DG 40:3

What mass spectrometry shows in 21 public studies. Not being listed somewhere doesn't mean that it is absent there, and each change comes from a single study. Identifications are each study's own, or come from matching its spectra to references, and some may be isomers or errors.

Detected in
liver (Mus musculus): 4 studies
blood plasma (Homo sapiens): 2 studies
Huh-7 Lok cells (Homo sapiens): 2 studies
Huh7 cells (Homo sapiens): 1 study
subcutaneous adipose tissue (Homo sapiens): 1 study
liver (Homo sapiens): 1 study
prostate (Homo sapiens): 1 study
BE(2) cells (Homo sapiens): 1 study
CHLA-122 cells (Homo sapiens): 1 study
CHLA-15 cells (Homo sapiens): 1 study
hepatocytes (Homo sapiens): 1 study
frontal cortex (Homo sapiens): 1 study
sciatic nerve (Mus musculus): 1 study
epididymal adipose tissue (Mus musculus): 1 study
cerebral cortex (Mus musculus): 1 study
skeletal muscle (Mus musculus): 1 study
heart (Mus musculus): 1 study
inguinal adipose tissue (Mus musculus): 1 study
perigonadal adipose tissue (Mus musculus): 1 study
blood plasma (Rattus norvegicus): 1 study
supraspinatus muscle (Rattus norvegicus): 1 study
colon (Rattus norvegicus): 1 study
intestinal neoplasm (Rattus norvegicus): 1 study
liver (Rattus norvegicus): 1 study

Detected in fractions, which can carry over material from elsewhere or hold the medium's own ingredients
frontal cortex, extracellular vesicles (Homo sapiens): 1 study

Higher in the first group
aged (112 weeks) vs young (8 weeks) [cerebral cortex of male C57BL/6J mice]: 1.8× (n=5)
high fat diet vs control diet, in CHCHD10 S55L heterozygous mice [heart of 75-day-old mice]: 1.6× (n=8)
fatty acid-enriched medium vs untreated [cultured primary human hepatocytes]: 3.1× (n=4)

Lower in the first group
aged (112 weeks) vs young (8 weeks) [liver of male C57BL/6J mice]: 3.2× (n=5)